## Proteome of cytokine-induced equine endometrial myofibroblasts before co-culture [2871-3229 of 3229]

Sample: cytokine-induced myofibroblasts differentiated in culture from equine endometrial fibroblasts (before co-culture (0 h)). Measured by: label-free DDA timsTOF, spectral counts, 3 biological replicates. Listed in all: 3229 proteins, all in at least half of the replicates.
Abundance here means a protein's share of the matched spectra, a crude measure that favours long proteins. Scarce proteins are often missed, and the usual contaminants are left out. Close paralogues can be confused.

ACAD8 – Acyl-CoA dehydrogenase family member 8 [32 ppm]
MICAL1 – Molecule interacting with CasL protein 1 [32 ppm]
ATP5F1D – ATP synthase F1 subunit delta [32 ppm]
SORBS1 – Sorbin and SH3 domain containing 1 [32 ppm]
FLG2 – Filaggrin 2 [32 ppm]
FOSL2 – FOS like 2, AP-1 transcription factor subunit [32 ppm]
COPG2 – Coatomer subunit gamma [32 ppm]
MT-ND5 – NADH-ubiquinone oxidoreductase chain 5 [32 ppm]
TNFAIP3 – ubiquitinyl hydrolase 1 [32 ppm]
PIGT – Phosphatidylinositol glycan anchor biosynthesis class T [32 ppm]
ANGPTL2 – Angiopoietin like 2 [32 ppm]
XRCC6 – X-ray repair cross complementing 6 [32 ppm]
ACADS – Short-chain specific acyl-CoA dehydrogenase, mitochondrial [32 ppm]
SMYD5 – Histone-lysine N-trimethyltransferase SMYD5 [31 ppm]
F3 – Tissue factor [31 ppm]
PDE12 – Phosphodiesterase 12 [31 ppm]
TBCE – Tubulin-specific chaperone E [31 ppm]
TXLNG – Taxilin gamma [31 ppm]
PMPCB – Mitochondrial-processing peptidase subunit beta [31 ppm]
AGK – Acylglycerol kinase, mitochondrial [31 ppm]
HBB – Hemoglobin subunit beta [31 ppm, seen in 2 of 3]
MRPL46 – Large ribosomal subunit protein mL46 [31 ppm, seen in 2 of 3]
GALT – Galactose-1-phosphate uridylyltransferase [31 ppm, seen in 2 of 3]
ABCD3 – ATP binding cassette subfamily D member 3 [31 ppm, seen in 2 of 3]
CKAP5 – Cytoskeleton associated protein 5 [31 ppm, seen in 2 of 3]
ITSN1 – Intersectin 1 [31 ppm, seen in 2 of 3]
MYO6 – Unconventional myosin-VI [31 ppm, seen in 2 of 3]
SDHC – Succinate dehydrogenase cytochrome b560 subunit, mitochondrial [31 ppm, seen in 2 of 3]
GTF2A1 – Ral transcription factor IIA subunit 1 [31 ppm, seen in 2 of 3]
CLASP1 – Cytoplasmic linker associated protein 1 [31 ppm, seen in 2 of 3]
CAND2 – Cullin associated and neddylation dissociated 2 (putative) [31 ppm, seen in 2 of 3]
WDR55 – WD repeat-containing protein 55 [31 ppm, seen in 2 of 3]
PIP4K2C – Phosphatidylinositol 5-phosphate 4-kinase type-2 gamma [31 ppm, seen in 2 of 3]
GABPA – GA binding protein transcription factor subunit alpha [31 ppm, seen in 2 of 3]
GATD1 – Glutamine amidotransferase-like class 1 domain-containing protein 1 [31 ppm, seen in 2 of 3]
EXOC5 – Exocyst complex component 5 [28 ppm, seen in 2 of 3]
UBE2B – Ubiquitin-conjugating enzyme E2 B [28 ppm, seen in 2 of 3]
CGGBP1 – CGG triplet repeat binding protein 1 [28 ppm, seen in 2 of 3]
ROCK1 – Rho-associated protein kinase 1 [28 ppm, seen in 2 of 3]
CLCN5 – Chloride channel protein [28 ppm, seen in 2 of 3]
P2RX4 – P2X purinoceptor [27 ppm, seen in 2 of 3]
TRA2A – Transformer 2 alpha homolog [27 ppm, seen in 2 of 3]
SLC44A2 – Choline transporter-like protein [27 ppm]
DNAJB6 – DnaJ heat shock protein family (Hsp40) member B6 [27 ppm]
A0A5F5Q332 – Survival Motor Neuron Gemin2-binding domain-containing protein [27 ppm]
RAB3IL1 – RAB3A interacting protein like 1 [27 ppm]
TRIM47 – Tripartite motif containing 47 [27 ppm]
TP53I11 – Tumor protein p53-inducible protein 11 [27 ppm]
CHM – Rab proteins geranylgeranyltransferase component A [27 ppm]
SNAPIN – Biogenesis of lysosome-related organelles complex 1 subunit 7 [27 ppm, seen in 2 of 3]
TMEM201 – Transmembrane protein 201 [27 ppm, seen in 2 of 3]
BOP1 – Ribosome biogenesis protein BOP1 [27 ppm, seen in 2 of 3]
PLCG1 – 1-phosphatidylinositol 4,5-bisphosphate phosphodiesterase gamma [27 ppm, seen in 2 of 3]
ARHGEF7 – Rho guanine nucleotide exchange factor 7 [27 ppm]
MAVS – Mitochondrial antiviral signaling protein [27 ppm]
HYI – Putative hydroxypyruvate isomerase [27 ppm]
SNX17 – Sorting nexin-17 [27 ppm]
PIR – Pirin [27 ppm]
CLCF1 – Cardiotrophin like cytokine factor 1 [27 ppm]
FBN2 – Fibrillin 2 [27 ppm]
RP2 – Protein XRP2 [27 ppm]
ATXN10 – Ataxin-10 [27 ppm]
C2H4orf3 – Chromosome 2 C4orf3 homolog [27 ppm]
NIPSNAP3B – Nipsnap homolog 3B [27 ppm]
RNF7 – Ring finger protein 7 [27 ppm]
PGGT1B – Geranylgeranyl transferase type-1 subunit beta [27 ppm]
VPS33A – Vacuolar protein sorting-associated protein 33A [27 ppm]
SRGAP1 – SLIT-ROBO Rho GTPase activating protein 1 [27 ppm]
COL16A1 – Collagen type XVI alpha 1 chain [27 ppm]
PMVK – Phosphomevalonate kinase [27 ppm, seen in 2 of 3]
PSMF1 – Proteasome inhibitor PI31 subunit [27 ppm, seen in 2 of 3]
UBQLN4 – Ubiquilin 4 [27 ppm, seen in 2 of 3]
PSMB9 – Proteasome subunit beta [27 ppm, seen in 2 of 3]
RNF170 – E3 ubiquitin-protein ligase RNF170 [27 ppm, seen in 2 of 3]
LRCH1 – Leucine rich repeats and calponin homology domain containing 1 [27 ppm, seen in 2 of 3]
NOP2 – NOP2 nucleolar protein [27 ppm, seen in 2 of 3]
NFIC – Nuclear factor 1 [27 ppm, seen in 2 of 3]
STX18 – Syntaxin-18 [27 ppm, seen in 2 of 3]
OGT – UDP-N-acetylglucosamine--peptide N-acetylglucosaminyltransferase 110 kDa subunit [27 ppm, seen in 2 of 3]
MAP7D3 – MAP7 domain containing 3 [26 ppm]
SNRPD1 – Small nuclear ribonucleoprotein Sm D1 [26 ppm]
NAT10 – RNA cytidine acetyltransferase [26 ppm]
HERC4 – HECT and RLD domain containing E3 ubiquitin protein ligase 4 [26 ppm]
SLTM – SAFB like transcription modulator [26 ppm]
WDR18 – WD repeat-containing protein 18 [26 ppm]
NELFE – Negative elongation factor E [26 ppm]
ARHGAP35 – Rho GTPase-activating protein 35 [26 ppm]
DST – Dystonin [26 ppm]
RERE – Arginine-glutamic acid dipeptide repeats [26 ppm]
TRIR – Telomerase RNA component interacting RNase [26 ppm]
FEN1 – Flap endonuclease 1 [26 ppm]
ALDH1A1 – Aldehyde dehydrogenase 1A1 [26 ppm]
NECTIN3 – Nectin cell adhesion molecule 3 [26 ppm]
INPP1 – inositol-1,4-bisphosphate 1-phosphatase [26 ppm]
AGAP3 – ArfGAP with GTPase domain, ankyrin repeat and PH domain 3 [26 ppm]
SFXN1 – Sideroflexin-1 [26 ppm]
EFHD1 – EF-hand domain family member D1 [26 ppm]
SEPTIN10 – Septin [26 ppm]
PAK1 – non-specific serine/threonine protein kinase [26 ppm]
PDHX – Dihydrolipoamide acetyltransferase component of pyruvate dehydrogenase complex [26 ppm]
AP1G1 – AP-1 complex subunit gamma [26 ppm]
SNCA – Alpha-synuclein [26 ppm]
EXOSC7 – Ribosomal RNA-processing protein 42 [26 ppm]
THSD4 – Thrombospondin type 1 domain containing 4 [26 ppm]
TTC39B – Tetratricopeptide repeat protein 39B [26 ppm]
RCOR1 – REST corepressor 1 [26 ppm]
THEMIS2 – Thymocyte selection associated family member 2 [26 ppm]
PIK3R1 – Phosphoinositide-3-kinase regulatory subunit 1 [26 ppm]
FADD – FAS-associated death domain protein [26 ppm]
MRPL30 – Large ribosomal subunit protein uL30m [26 ppm]
TMF1 – TATA element modulatory factor 1 [26 ppm]
FADS2 – Acyl-CoA 6-desaturase [26 ppm]
MECP2 – Methyl-CpG-binding protein 2 [26 ppm]
USP8 – ubiquitinyl hydrolase 1 [26 ppm]
SLAIN2 – SLAIN motif family member 2 [26 ppm]
NDN – Necdin, MAGE family member [26 ppm]
GGT7 – Glutathione hydrolase [26 ppm]
HTATSF1 – HIV-1 Tat specific factor 1 [26 ppm]
C14H5orf15 – Chromosome 14 C5orf15 homolog [26 ppm]
COMMD10 – COMM domain containing 10 [26 ppm, seen in 2 of 3]
TMEM104 – Transmembrane protein 104 [26 ppm, seen in 2 of 3]
MAPK9 – Stress-activated protein kinase JNK [26 ppm, seen in 2 of 3]
AKAP8 – A-kinase anchoring protein 8 [26 ppm, seen in 2 of 3]
FTSJ3 – pre-rRNA processing protein FTSJ3 [26 ppm, seen in 2 of 3]
CSTF3 – Cleavage stimulation factor subunit 3 [26 ppm, seen in 2 of 3]
ARFGEF1 – ADP ribosylation factor guanine nucleotide exchange factor 1 [26 ppm, seen in 2 of 3]
TIMM23 – Mitochondrial import inner membrane translocase subunit TIM23 [26 ppm, seen in 2 of 3]
NFS1 – NFS1 cysteine desulfurase [26 ppm, seen in 2 of 3]
BID – BH3-interacting domain death agonist [26 ppm, seen in 2 of 3]
CUL4B – Cullin 4B [26 ppm, seen in 2 of 3]
DDX23 – RNA helicase [26 ppm, seen in 2 of 3]
GORASP1 – Golgi reassembly stacking protein 1 [26 ppm, seen in 2 of 3]
SPRYD4 – SPRY domain containing 4 [26 ppm, seen in 2 of 3]
SPHK2 – Sphingosine kinase 2 [26 ppm, seen in 2 of 3]
RNLS – Renalase, FAD dependent amine oxidase [26 ppm, seen in 2 of 3]
IL18 – Interleukin-18 [26 ppm, seen in 2 of 3]
ATP13A1 – Endoplasmic reticulum transmembrane helix translocase [26 ppm, seen in 2 of 3]
BCL7C – BAF chromatin remodeling complex subunit BCL7C [26 ppm, seen in 2 of 3]
MCEE – Methylmalonyl-CoA epimerase [26 ppm, seen in 2 of 3]
DHRS1 – Dehydrogenase/reductase 1 [26 ppm, seen in 2 of 3]
COG7 – Conserved oligomeric Golgi complex subunit 7 [26 ppm, seen in 2 of 3]
A0A5F5PEL8 – tRNA-dihydrouridine(47) synthase [26 ppm, seen in 2 of 3]
FAM177A1 – Family with sequence similarity 177 member A1 [22 ppm, seen in 2 of 3]
POLDIP3 – DNA polymerase delta interacting protein 3 [22 ppm, seen in 2 of 3]
CCDC134 – Coiled-coil domain containing 134 [22 ppm, seen in 2 of 3]
ATXN3 – ubiquitinyl hydrolase 1 [22 ppm, seen in 2 of 3]
TUB – Tubby-like protein [22 ppm, seen in 2 of 3]
WDR77 – Methylosome protein WDR77 [22 ppm, seen in 2 of 3]
UBE4A – Ubiquitin conjugation factor E4 [22 ppm]
NDUFC2 – NADH:ubiquinone oxidoreductase subunit C2 [22 ppm]
F6ZWU6 – Peptidase M60 domain-containing protein [22 ppm]
SHFL – Shiftless antiviral inhibitor of ribosomal frameshifting [22 ppm]
WDR45B – WD repeat domain phosphoinositide-interacting protein 3 [22 ppm]
EIPR1 – EARP complex and GARP complex interacting protein 1 [22 ppm]
A0A3Q2LH84 – NADP-dependent oxidoreductase domain-containing protein [22 ppm]
CYBRD1 – Plasma membrane ascorbate-dependent reductase CYBRD1 [22 ppm]
HGFAC – HGF activator [22 ppm]
RIPK1 – Receptor interacting serine/threonine kinase 1 [22 ppm]
CDADC1 – Cytidine and dCMP deaminase domain containing 1 [22 ppm, seen in 2 of 3]
RHOQ – Cysteine-rich PDZ-binding protein [22 ppm, seen in 2 of 3]
STS – Steroid sulfatase [22 ppm, seen in 2 of 3]
SLC30A9 – Proton-coupled zinc antiporter SLC30A9, mitochondrial [22 ppm, seen in 2 of 3]
TNFRSF10B – TNF receptor superfamily member 10a [22 ppm, seen in 2 of 3]
RAD21 – RAD21 cohesin complex component [21 ppm, seen in 2 of 3]
PPP4R1 – Protein phosphatase 4 regulatory subunit 1 [21 ppm, seen in 2 of 3]
TAP1 – ABC-type antigen peptide transporter [21 ppm, seen in 2 of 3]
SLC25A10 – Solute carrier family 25 member 10 [21 ppm]
LOC100049837 – arylamine N-acetyltransferase [21 ppm]
RPL11 – Large ribosomal subunit protein uL5 [21 ppm]
A0A3Q2HHC7 – Sushi domain-containing protein [21 ppm]
ASAP1 – ArfGAP with SH3 domain, ankyrin repeat and PH domain 1 [21 ppm]
A0A3Q2I5P0 – Microtubule associated protein 1 light chain 3 beta [21 ppm]
CUL5 – Cullin-5 [21 ppm]
RAB22A – RAB22A, member RAS onco family [21 ppm]
SLC27A6 – long-chain-fatty-acid--CoA ligase [21 ppm]
TRIM65 – Large ribosomal subunit protein mL38 [21 ppm]
MIEN1 – Migration and invasion enhancer 1 [21 ppm]
LOC100058979 – Proteasome assembly chaperone 2 [21 ppm]
FRMD8 – FERM domain-containing protein 8 [21 ppm]
CNOT1 – CCR4-NOT transcription complex subunit 1 [21 ppm]
AFP – Alpha-fetoprotein [21 ppm]
UXS1 – UDP-glucuronic acid decarboxylase 1 [21 ppm]
EDNRB – Endothelin receptor type B [21 ppm]
GMDS – GDP-mannose 4,6-dehydratase [21 ppm]
RAP2C – Ras-related protein Rap-2 [21 ppm]
ZC3H18 – Zinc finger CCCH-type containing 18 [21 ppm]
DPT – Dermatopontin [21 ppm]
MAPKAPK2 – MAPK activated protein kinase 2 [21 ppm]
MTA2 – Metastasis associated 1 family member 2 [21 ppm]
TOPORS – RING-type E3 ubiquitin transferase [21 ppm]
COMMD2 – COMM domain containing 2 [21 ppm]
GAPVD1 – GTPase activating protein and VPS9 domains 1 [21 ppm]
COX7A1 – Cytochrome c oxidase subunit 7A1, mitochondrial [21 ppm]
STX2 – Syntaxin 2 [21 ppm]
ZDHHC20 – Palmitoyltransferase [21 ppm]
ARPC3 – Actin-related protein 2/3 complex subunit 3 [21 ppm]
CNOT2 – CCR4-NOT transcription complex subunit 2 [21 ppm]
PPP1R8 – Protein phosphatase 1 regulatory subunit 8 [21 ppm]
ANO10 – Anoctamin [21 ppm]
PLPP1 – Phospholipid phosphatase 1 [21 ppm]
ATP6AP2 – Renin receptor [21 ppm]
MRPL47 – Large ribosomal subunit protein uL29m [21 ppm]
CMTM6 – CKLF like MARVEL transmembrane domain containing 6 [21 ppm]
OSTM1 – Osteoclastosis associated transmembrane protein 1 [21 ppm]
PTGR2 – Prostaglandin reductase 2 [21 ppm, seen in 2 of 3]
BNIP1 – BCL2 interacting protein 1 [21 ppm, seen in 2 of 3]
FECH – Ferrochelatase [21 ppm, seen in 2 of 3]
CDK2AP1 – Cyclin-dependent kinase 2-associated protein [21 ppm, seen in 2 of 3]
SMAD4 – Mothers against decapentaplegic homolog [21 ppm, seen in 2 of 3]
CCS – Superoxide dismutase copper chaperone [21 ppm, seen in 2 of 3]
CCDC86 – Coiled-coil domain-containing protein 86 [21 ppm, seen in 2 of 3]
MRPL9 – Large ribosomal subunit protein bL9m [21 ppm, seen in 2 of 3]
PPP6R1 – Protein phosphatase 6 regulatory subunit 1 [21 ppm, seen in 2 of 3]
SLC25A13 – Solute carrier family 25 member 13 [21 ppm, seen in 2 of 3]
CNIH1 – Cornichon family AMPA receptor auxiliary protein 1 [21 ppm, seen in 2 of 3]
TMEM245 – Transmembrane protein 245 [21 ppm, seen in 2 of 3]
RRP12 – Ribosomal RNA processing 12 homolog [21 ppm, seen in 2 of 3]
AVEN – Apoptosis and caspase activation inhibitor [21 ppm, seen in 2 of 3]
RABGGTA – Geranylgeranyl transferase type-2 subunit alpha [21 ppm, seen in 2 of 3]
DDX18 – ATP-dependent RNA helicase [21 ppm, seen in 2 of 3]
DDRGK1 – DDRGK domain-containing protein 1 [21 ppm, seen in 2 of 3]
MRPS22 – Mitochondrial ribosomal protein S22 [21 ppm, seen in 2 of 3]
LANCL2 – LanC like glutathione S-transferase 2 [21 ppm, seen in 2 of 3]
STRIP1 – Striatin-interacting protein 1 [21 ppm, seen in 2 of 3]
PTK2 – Focal adhesion kinase 1 [21 ppm, seen in 2 of 3]
SEC24B – SEC24 homolog B, COPII coat complex component [21 ppm, seen in 2 of 3]
PDP1 – [Pyruvate dehydrogenase [acetyl-transferring]]-phosphatase 1, mitochondrial [21 ppm, seen in 2 of 3]
CYFIP2 – Cytoplasmic FMR1-interacting protein [21 ppm, seen in 2 of 3]
LDLRAP1 – Low density lipoprotein receptor adaptor protein 1 [21 ppm, seen in 2 of 3]
FCSK – Fucose kinase [21 ppm, seen in 2 of 3]
PAM16 – Presequence translocase associated motor 16 [21 ppm, seen in 2 of 3]
LYPLAL1 – palmitoyl-protein hydrolase [21 ppm, seen in 2 of 3]
LOC102147390 – Ig-like domain-containing protein [21 ppm, seen in 2 of 3]
UBE2G2 – E2 ubiquitin-conjugating enzyme [21 ppm, seen in 2 of 3]
PPIF – Peptidyl-prolyl cis-trans isomerase [21 ppm, seen in 2 of 3]
TXN2 – Thioredoxin 2 [21 ppm, seen in 2 of 3]
RELCH – RAB11 binding and LisH domain, coiled-coil and HEAT repeat containing [21 ppm, seen in 2 of 3]
INPPL1 – Phosphatidylinositol 3,4,5-trisphosphate 5-phosphatase 2 [21 ppm, seen in 2 of 3]
CYB5A – Cytochrome b5 [21 ppm, seen in 2 of 3]
CCNY – Cyclin Y [21 ppm, seen in 2 of 3]
PID1 – Phosphotyrosine interaction domain containing 1 [21 ppm, seen in 2 of 3]
TIMM10 – Mitochondrial import inner membrane translocase subunit [21 ppm, seen in 2 of 3]
AXL – receptor protein-tyrosine kinase [21 ppm, seen in 2 of 3]
TM2D2 – TM2 domain-containing protein 2 [21 ppm, seen in 2 of 3]
CC2D1B – Coiled-coil and C2 domain containing 1B [21 ppm, seen in 2 of 3]
GSPT2 – G1 to S phase transition 2 [21 ppm, seen in 2 of 3]
ARF5 – ADP ribosylation factor 5 [21 ppm, seen in 2 of 3]
SNX15 – Sorting nexin 15 [17 ppm, seen in 2 of 3]
PEAK1 – Pseudopodium enriched atypical kinase 1 [17 ppm, seen in 2 of 3]
PON2 – Paraoxonase [17 ppm, seen in 2 of 3]
GEMIN2 – Gem-associated protein 2 [17 ppm, seen in 2 of 3]
KRT89 – IF rod domain-containing protein [17 ppm, seen in 2 of 3]
PACSIN3 – Protein kinase C and casein kinase substrate in neurons 3 [17 ppm, seen in 2 of 3]
SCO1 – Synthesis of cytochrome C oxidase 1 [17 ppm, seen in 2 of 3]
MIA2 – MIA SH3 domain ER export factor 2 [17 ppm, seen in 2 of 3]
CDK4 – Cyclin-dependent kinase 4 [17 ppm, seen in 2 of 3]
S1PR2 – Sphingosine-1-phosphate receptor 2 [17 ppm, seen in 2 of 3]
SLC25A4 – ADP/ATP translocase [17 ppm, seen in 2 of 3]
NADK2 – NAD(+) kinase [17 ppm, seen in 2 of 3]
VAMP2 – Vesicle-associated membrane protein 2 [17 ppm, seen in 2 of 3]
RRP9 – Ribosomal RNA processing 9, U3 small nucleolar RNA binding protein [17 ppm, seen in 2 of 3]
STK25 – non-specific serine/threonine protein kinase [17 ppm, seen in 2 of 3]
CDC34 – Cell division cycle 34, ubiqiutin conjugating enzyme [17 ppm, seen in 2 of 3]
OLFML3 – Olfactomedin like 3 [17 ppm, seen in 2 of 3]
ACOT8 – palmitoyl-CoA hydrolase [17 ppm, seen in 2 of 3]
CALHM5 – Calcium homeostasis modulator family member 5 [16 ppm, seen in 2 of 3]
PPP2R5B – Protein phosphatase 2 regulatory subunit B'beta [16 ppm, seen in 2 of 3]
EXOSC8 – Ribosomal RNA-processing protein 43 [16 ppm, seen in 2 of 3]
LACTB2 – Endoribonuclease LACTB2 [16 ppm, seen in 2 of 3]
HDGFL2 – Hepatoma-derived growth factor-related protein 2 [16 ppm, seen in 2 of 3]
ANKMY2 – Ankyrin repeat and MYND domain containing 2 [16 ppm, seen in 2 of 3]
TUBB4A – Tubulin beta chain [16 ppm, seen in 2 of 3]
HACD3 – Very-long-chain (3R)-3-hydroxyacyl-CoA dehydratase [16 ppm, seen in 2 of 3]
MTOR – Serine/threonine-protein kinase mTOR [16 ppm, seen in 2 of 3]
RBM7 – RNA binding motif protein 7 [16 ppm, seen in 2 of 3]
CRYL1 – L-gulonate 3-dehydrogenase [16 ppm, seen in 2 of 3]
RING1 – RING-type E3 ubiquitin transferase [16 ppm, seen in 2 of 3]
MAK16 – Protein MAK16 homolog [16 ppm, seen in 2 of 3]
CXCL8 – Multifunctional fusion protein [16 ppm, seen in 2 of 3]
DCAF7 – DDB1 and CUL4 associated factor 7 [16 ppm, seen in 2 of 3]
STX16 – Syntaxin 16 [16 ppm, seen in 2 of 3]
XPO5 – Exportin 5 [16 ppm, seen in 2 of 3]
WIPF1 – WAS/WASL interacting protein family member 1 [16 ppm, seen in 2 of 3]
GNPTAB – N-acetylglucosamine-1-phosphate transferase subunits alpha and beta [16 ppm, seen in 2 of 3]
STARD3NL – MLN64 N-terminal domain-like protein-like protein [16 ppm]
RIOX1 – Bifunctional lysine-specific demethylase and histidyl-hydroxylase [16 ppm]
NCALD – Neurocalcin-delta [16 ppm]
ATG7 – Ubiquitin-like modifier-activating enzyme ATG7 [16 ppm]
NDUFAF4 – NADH dehydrogenase [ubiquinone] 1 alpha subcomplex assembly factor 4 [16 ppm]
PPP2CB – Serine/threonine-protein phosphatase [16 ppm]
COMT – Catechol O-methyltransferase [16 ppm]
ITIH3 – Inter-alpha-trypsin inhibitor heavy chain H3 [16 ppm]
BORCS6 – BLOC-1 related complex subunit 6 [16 ppm]
ADRA2A – Alpha-2A adrenergic receptor [16 ppm]
PWP1 – PWP1 homolog, endonuclein [16 ppm]
IMP3 – IMP U3 small nucleolar ribonucleoprotein 3 [16 ppm]
STX10 – Syntaxin 10 [16 ppm]
HIF1AN – Hypoxia inducible factor 1 subunit alpha inhibitor [16 ppm]
CTTN – Cortactin [16 ppm]
LOC100050797 – Interferon-induced transmembrane protein 1-like [16 ppm]
INTS3 – Integrator complex subunit 3 [16 ppm]
MYL10 – Myosin light chain 10 [16 ppm]
CSNK1E – non-specific serine/threonine protein kinase [16 ppm]
EMG1 – EMG1 N1-specific pseudouridine methyltransferase [16 ppm]
KIRREL1 – Kirre like nephrin family adhesion molecule 1 [16 ppm]
EDC3 – Enhancer of mRNA-decapping protein 3 [16 ppm, seen in 2 of 3]
USP47 – Ubiquitin carboxyl-terminal hydrolase 47 [16 ppm, seen in 2 of 3]
POLR1D – DNA-directed RNA polymerases I and III subunit RPAC2 [16 ppm, seen in 2 of 3]
ACYP2 – Acylphosphatase-2 [16 ppm, seen in 2 of 3]
PLBD1 – Phospholipase B-like [16 ppm, seen in 2 of 3]
AGPS – Alkylglycerone-phosphate synthase [16 ppm, seen in 2 of 3]
MBLAC2 – Metallo-beta-lactamase domain containing 2 [16 ppm, seen in 2 of 3]
VPS11 – Vacuolar protein sorting-associated protein 11 homolog [16 ppm, seen in 2 of 3]
RTKN – Rhotekin [16 ppm, seen in 2 of 3]
TAP2 – ABC-type antigen peptide transporter [16 ppm, seen in 2 of 3]
CD109 – CD109 molecule [16 ppm, seen in 2 of 3]
LARP4B – La ribonucleoprotein 4B [16 ppm, seen in 2 of 3]
STEAP1 – Ferric oxidoreductase domain-containing protein [16 ppm, seen in 2 of 3]
CMC1 – COX assembly mitochondrial protein [16 ppm, seen in 2 of 3]
EIF1AD – Probable RNA-binding protein EIF1AD [16 ppm, seen in 2 of 3]
ZDHHC5 – Palmitoyltransferase [16 ppm, seen in 2 of 3]
SYNE3 – Spectrin repeat containing nuclear envelope family member 3 [16 ppm, seen in 2 of 3]
RABGAP1L – RAB GTPase activating protein 1 like [16 ppm, seen in 2 of 3]
RAVER1 – Ribonucleoprotein, PTB binding 1 [16 ppm, seen in 2 of 3]
CYP1B1 – Cytochrome P450 family 1 subfamily B member 1 [16 ppm, seen in 2 of 3]
CHERP – Calcium homeostasis endoplasmic reticulum protein [16 ppm, seen in 2 of 3]
SAFB2 – Scaffold attachment factor B2 [16 ppm, seen in 2 of 3]
SMARCA4 – SWI/SNF related, matrix associated, actin dependent regulator of chromatin, subfamily a, member 4 [16 ppm, seen in 2 of 3]
CRAT – Carnitine O-acetyltransferase [16 ppm, seen in 2 of 3]
SSBP3 – Single stranded DNA binding protein 3 [16 ppm, seen in 2 of 3]
CFDP1 – Craniofacial development protein 1 [16 ppm, seen in 2 of 3]
UGGT2 – UDP-glucose glycoprotein glucosyltransferase 2 [16 ppm, seen in 2 of 3]
PRPSAP2 – Phosphoribosyl pyrophosphate synthase-associated protein 2 [16 ppm, seen in 2 of 3]
GAPDHS – Glyceraldehyde-3-phosphate dehydrogenase [16 ppm, seen in 2 of 3]
MOV10 – RNA helicase [16 ppm, seen in 2 of 3]
UNC119 – Unc-119 lipid binding chaperone [16 ppm, seen in 2 of 3]
BYSL – Bystin like [15 ppm, seen in 2 of 3]
SCRIB – Scribble planar cell polarity protein [15 ppm, seen in 2 of 3]
SLIT3 – Slit guidance ligand 3 [15 ppm, seen in 2 of 3]
MYD88 – Myeloid differentiation primary response protein MyD88 [15 ppm, seen in 2 of 3]
COG4 – Conserved oligomeric Golgi complex subunit 4 [15 ppm, seen in 2 of 3]
ABCF3 – ATP binding cassette subfamily F member 3 [15 ppm, seen in 2 of 3]
LOC100072612 – Purine nucleoside phosphorylase [15 ppm, seen in 2 of 3]
POLR2D – RNA polymerase II subunit D [15 ppm, seen in 2 of 3]
TAX1BP1 – Tax1 binding protein 1 [15 ppm, seen in 2 of 3]
ALG5 – dolichyl-phosphate beta-glucosyltransferase [15 ppm, seen in 2 of 3]
A0A9L0RFG5 – Zinc finger protein 706 [15 ppm, seen in 2 of 3]
SELENOI – Selenoprotein I [15 ppm, seen in 2 of 3]
CRYZL1 – Crystallin zeta like 1 [15 ppm, seen in 2 of 3]
GADD45GIP1 – Large ribosomal subunit protein mL64 [15 ppm, seen in 2 of 3]
ELAC2 – Zinc phosphodiesterase ELAC protein 2 [15 ppm, seen in 2 of 3]
COL4A2 – Collagen type IV alpha 2 chain [15 ppm, seen in 2 of 3]
CADPS – Calcium dependent secretion activator [15 ppm, seen in 2 of 3]
SUPT6H – Transcription elongation factor spt6 [15 ppm, seen in 2 of 3]
LEO1 – RNA polymerase-associated protein LEO1 [15 ppm, seen in 2 of 3]
MAP2K4 – mitogen-activated protein kinase kinase [15 ppm, seen in 2 of 3]
SAMD4A – Protein Smaug homolog 1 [15 ppm, seen in 2 of 3]
ACSS2 – Propionate--CoA ligase [15 ppm, seen in 2 of 3]
MED22 – Mediator of RNA polymerase II transcription subunit 22 [15 ppm, seen in 2 of 3]